NCU04376 – Uncharacterized protein in Neurospora crassa

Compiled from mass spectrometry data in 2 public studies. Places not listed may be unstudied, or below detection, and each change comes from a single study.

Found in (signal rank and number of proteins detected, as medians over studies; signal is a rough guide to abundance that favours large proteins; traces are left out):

  conidia; rank 1600 of 3600 (1 study)
  cultured cells; rank 2400 of 3600 (1 study)
  mycelium; rank 2400 of 3600 (1 study)